Title: YWHAG 14-3-3 protein gamma in Gallus gallus

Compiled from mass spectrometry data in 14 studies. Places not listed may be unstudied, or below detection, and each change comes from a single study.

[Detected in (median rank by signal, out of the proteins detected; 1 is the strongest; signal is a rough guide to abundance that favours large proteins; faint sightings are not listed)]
• brain  no. 45 of 6300 (1 study)
• skeletal muscle  no. 65 of 1000 (1 study)
• DF-1 cells (Gallus gallus with Infectious bursal disease virus)  no. 210 of 2900 (1 study)
• breast muscle  no. 120 of 840 (2 studies, 110 to 130)
• DF-1 cells  no. 240 of 2800 (1 study)
• egg tooth  no. 220 of 1400 (1 study)
• chondrogenic micromass culture  no. 460 of 5900 (1 study)
• liver  no. 530 of 3300 (2 studies, 240 to 830)
• upper beak epithelium  no. 380 of 1500 (1 study)
• embryonic fibroblasts  no. 560 of 2300 (1 study)
• midbrain  no. 960 of 5800 (1 study)
• DT40 cells  no. 1000 of 5100 (2 studies, 800 to 1200)
• bursa of Fabricius (Gallus gallus with Reticuloendotheliosis virus)  no. 3600 of 5600 (1 study)

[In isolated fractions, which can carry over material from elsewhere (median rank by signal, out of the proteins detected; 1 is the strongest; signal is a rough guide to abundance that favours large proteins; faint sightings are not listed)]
• pectoralis major muscle, sarcoplasmic reticulum  no. 180 of 1700 (1 study)
• DT40 cells, chromatin  no. 1300 of 5700 (1 study)

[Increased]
• day 15 vs day 1 of chondrogenic culture — chondrogenic micromass cultures from chicken embryonic limb bud chondroprogenitor cells — 4x (n=3)
• day 6 vs day 1 of chondrogenic culture — chondrogenic micromass cultures from chicken embryonic limb bud chondroprogenitor cells — 2.2x (n=3)

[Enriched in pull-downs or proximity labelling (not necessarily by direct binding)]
• anti-GFP pull-down of PCM1-GFP vs IgG control pull-down — pull-downs of centriolar satellites from sucrose gradient fractions of chicken DT40 cells expressing PCM1-GFP — 4.1x (n=5)